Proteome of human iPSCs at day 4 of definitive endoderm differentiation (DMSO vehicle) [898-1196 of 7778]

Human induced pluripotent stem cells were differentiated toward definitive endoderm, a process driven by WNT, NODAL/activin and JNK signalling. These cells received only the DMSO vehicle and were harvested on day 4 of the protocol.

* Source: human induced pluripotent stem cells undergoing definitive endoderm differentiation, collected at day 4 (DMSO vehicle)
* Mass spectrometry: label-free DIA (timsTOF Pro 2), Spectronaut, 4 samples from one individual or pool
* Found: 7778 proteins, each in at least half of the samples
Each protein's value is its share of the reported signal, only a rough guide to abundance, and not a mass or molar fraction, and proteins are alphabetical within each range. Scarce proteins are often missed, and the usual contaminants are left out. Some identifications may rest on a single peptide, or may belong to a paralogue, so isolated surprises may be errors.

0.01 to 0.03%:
ABCE1; ABCF2; ACADM; ACOX3; ACSL3; ACTR1B; ACTR3B; ADAR; ADSS2; AFG3L2; AIFM1; AKR7A2; ALDH3A2; ALDH9A1; ALYREF; ANXA1; AP1G1; AP1M1.
APEX1; API5; APOE; ARHGAP1; ARHGAP24; ARID1A; ARL8A; ARPC1B; ARPC2; ASRGL1; ATXN10; BAG6; BASP1; BTF3L4; BZW1; C1QBP; CALD1; CALU.
CAP2; CCAR1; CCDC47; CDC42; CELF2; CEPT1; CHMP7; CISD2; CKAP5; CNIH4; COL18A1; COPB1; COPG2; COPS2; CSNK2A1; CSTF2; CUL3; CWC27.
CYB5B; DAD1; DDB1; DDX19A; DDX46; DDX47; DDX49; DECR1; DEK; DENR; DHCR24; DLAT; DNAJB1; DNMT3A; DPP3; DSG2; DUT; ECPAS.
EFL1; EHD1; EIF1; EIF2S2; EIF3E; EIF6; EMC1; ENSA; EPB41L2; EPRS1; EXOSC3; EXOSC6; FADS2; FDPS; FERMT1; FLOT2; FUBP3; GAL.
GATM; GCN1; GDI1; GLO1; GLUD1; GLYR1; GNB2; GOLGB1; GPS1; GRB2; GRHPR; GTPBP4; H2AZ1/H2AZ2; HACD3; HNRNPH2; HNRNPLL; HSD17B12; HYOU1.
IARS2; IDE; ILK; IMPA1; INHBA; IST1; IWS1; JUP; KPNA3; KTN1; LANCL1; LCLAT1; LIN28B; LPP; LRRC40; LSM2; LSM3; LYPLA2.
MACROH2A2; MAPK1; MGST3; MLEC; MOGS; MRE11; MRPL15; MT1X; MTAP; MTHFD2; MYDGF; MYEF2; NAPA; NAXE; NCBP3; NCLN; NCSTN; NDUFA13.
NDUFA4; NDUFA9; NDUFS1; NDUFS3; NIF3L1; NLN; NMT1; NOL7; NOP56; NSF; NUBP2; NUDT5; NUP107; NUP214; NUP37; NUP98; NXN; OCIAD1.
OPLAH; PACSIN2; PAF1; PAK2; PANK1; PDCD6; PDCD6IP; PELP1; PFDN6; PFKM; PGM2L1; PHF6; PHYKPL; PIN1; PLAA; PLEC; PNN; PNP.
POGZ; POLD1; POLDIP3; PPP1CA; PPP2R5D; PPP5C; PPT1; PRMT5; PRMT7; PRPF31; PRPF6; PSAT1; PSIP1; PSMA6; PSMB6; PSMC1; PSMD14; PSMD5.
PSMD7; PSPH; PTMS; PTPN12; PYCR1; PYGB; PYGM; RAB10; RAB1A; RAB5C; RAB6A; RABL6; RAD1; RAP1A; RBM12; RBM3; RBPMS2; RCC1.
RCN1; RDH11; RECQL; RIN1; RNH1; RPL19; RPL39/RPL39P5; RSL1D1; RTRAF; S100A11; SACM1L; SAE1; SAR1A; SCYL1; SEC23IP; SEC24C; SEC61A2; SEC61G.
SEPHS1; SETD3; SF3B6; SLC7A5; SMARCC1; SMC2; SMU1; SNRNP40; SON; SPIN2A/SPIN2B; SRP68; SRRT; SRSF6; SSR3; STK24; STOML2; STRN; STT3A.
STT3B; STUB1; SYCP2L; SYT2; SYTL5; TBL3; THOC3; THRAP3; TIA1; TIMM23; TIMM50; TJP1; TMCO1; TMEM135; TMOD3; TNPO2; TP53BP1; TPD52L2.
TPM1; TPT1; TRIM21; TRIM71; TXNDC5; U2SURP; UBAP2L; UBE2G2; UBE2K; UBE2L3; UBE2V1; UBQLN1; UBR4; UBTF; UNC119B; UNC45A; USP5; USP9X.
UTRN; VCAN; VIRMA; VPS29; VPS4A; VPS52; WDR18; XPO1; XPO5; YBX3; ZNF326.